Proteins co-purifying with GFP-tagged Nanos from Drosophila melanogaster ovaries

Nanos is a zinc-finger translational repressor that, with Pumilio, silences target mRNAs in the germline and in the posterior of the embryo. GFP-tagged Nanos, expressed at near-physiological levels from a genomic fosmid, was immunopurified with an anti-GFP nanobody from RNase-treated whole-ovary lysates and compared with pull-downs from flies expressing GFP alone.

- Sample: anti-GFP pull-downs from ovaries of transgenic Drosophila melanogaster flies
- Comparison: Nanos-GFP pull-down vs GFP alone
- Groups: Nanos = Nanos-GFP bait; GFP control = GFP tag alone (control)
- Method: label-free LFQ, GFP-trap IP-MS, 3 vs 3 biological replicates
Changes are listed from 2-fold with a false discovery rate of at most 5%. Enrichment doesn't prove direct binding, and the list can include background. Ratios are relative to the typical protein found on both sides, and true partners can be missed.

Of 785 proteins compared, 42 were enriched.

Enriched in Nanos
{"gene": "nanos", "protein": "Protein nanos", "fold_change": "700x"}
{"gene": "Not1", "protein": "Not1, isoform E", "fold_change": "18x"}
{"gene": "Mlf", "protein": "Myeloid leukemia factor", "fold_change": "11x"}
{"gene": "Polr2A", "protein": "DNA-directed RNA polymerase II subunit RPB1", "fold_change": "10x"}
{"gene": "Ranbp16", "protein": "Ran-binding protein 16", "fold_change": "9.8x"}
{"gene": "Ufd4", "protein": "E3 ubiquitin-protein ligase Ufd4", "fold_change": "7.2x"}
{"gene": "Tom70", "protein": "FI03495p", "fold_change": "6.1x"}
{"gene": "Zwilch", "protein": "Protein zwilch", "fold_change": "4.8x"}
{"gene": "mfas", "protein": "MIP15217p", "fold_change": "3.4x"}

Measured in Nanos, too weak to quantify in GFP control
{"gene": "nonC", "protein_name": "Serine/threonine-protein kinase Smg1", "replicates_detected": "3/3"}
{"gene": "Dmel\\CG31937", "protein_name": "IP05441p", "replicates_detected": "3/3"}
{"gene": "HUWE1", "protein_name": "HECT-type E3 ubiquitin transferase", "replicates_detected": "3/3"}
{"gene": "Mocs3", "protein_name": "Adenylyltransferase and sulfurtransferase MOCS3", "replicates_detected": "3/3"}
{"gene": "eIF2alpha", "protein_name": "Eukaryotic translation initiation factor 2 subunit 1", "replicates_detected": "3/3"}
{"gene": "ome", "protein_name": "Venom dipeptidyl peptidase 4", "replicates_detected": "3/3"}
{"gene": "Iqsec", "protein_name": "FI21420p1", "replicates_detected": "3/3"}
{"gene": "Cdk1", "protein_name": "Cyclin-dependent kinase 1", "replicates_detected": "3/3"}
{"gene": "Pp2B-14D", "protein_name": "Serine/threonine-protein phosphatase 2B catalytic subunit 2", "replicates_detected": "3/3"}
{"gene": "Epg5", "protein_name": "Ectopic P granules protein 5 homolog", "replicates_detected": "3/3"}
{"gene": "Cnot4", "protein_name": "CCR4-NOT transcription complex subunit 4", "replicates_detected": "3/3"}
{"gene": "Pop2", "protein_name": "poly(A)-specific ribonuclease", "replicates_detected": "3/3"}
{"gene": "armi", "protein_name": "Probable RNA helicase armi", "replicates_detected": "3/3"}
{"gene": "Tpst", "protein_name": "Protein-tyrosine sulfotransferase", "replicates_detected": "3/3"}
{"gene": "ebo", "protein_name": "Ellipsoid body open, isoform A", "replicates_detected": "3/3"}
{"gene": "Tbc1d22", "protein_name": "LD44506p", "replicates_detected": "3/3"}
{"gene": "Nup160", "protein_name": "Nuclear pore complex protein Nup160 homolog", "replicates_detected": "3/3"}
{"gene": "Cdc5", "protein_name": "Cell division cycle 5, isoform A", "replicates_detected": "3/3"}
{"gene": "msi", "protein_name": "Musashi, isoform H", "replicates_detected": "3/3"}
{"gene": "ago", "protein_name": "F-box/WD repeat-containing protein 7", "replicates_detected": "3/3"}
{"gene": "Nup43", "protein_name": "Nucleoporin 43kD", "replicates_detected": "3/3"}
{"gene": "Grip128", "protein_name": "Gamma-tubulin complex component", "replicates_detected": "3/3"}
{"gene": "Patr-1", "protein_name": "Protein associated with topo II related - 1, isoform A", "replicates_detected": "3/3"}
{"gene": "Baldspot", "protein_name": "Very long chain fatty acid elongase 6", "replicates_detected": "3/3"}
{"gene": "Idh", "protein_name": "Isocitrate dehydrogenase", "replicates_detected": "3/3"}
{"gene": "Dmel\\CG32278", "protein_name": "GH26392p", "replicates_detected": "3/3"}
{"gene": "EB-SUN", "protein_name": "FI16628p1", "replicates_detected": "3/3"}
{"gene": "Dmel\\CG2794", "protein_name": "Carbohydrate kinase PfkB domain-containing protein", "replicates_detected": "3/3"}
{"gene": "Hira", "protein_name": "Protein HIRA homolog", "replicates_detected": "3/3"}
{"gene": "Cul1", "protein_name": "Cullin homolog 1", "replicates_detected": "3/3"}
{"gene": "Dmel\\CG1635", "protein_name": "LD44914p", "replicates_detected": "3/3"}
{"gene": "AdipoR", "protein_name": "Adiponectin receptor protein", "replicates_detected": "3/3"}
{"gene": "CG17014", "protein_name": "LD01461p", "replicates_detected": "3/3"}

The CCR4-NOT deadenylase complex stands out, with Not1 enriched about 18-fold and Pop2 and Cnot4 detected only with the bait, consistent with Nanos recruiting deadenylation to repress its targets. The nonsense-mediated decay kinase Smg1 (nonC) and the translation initiation factor eIF2alpha are also detected only with the bait.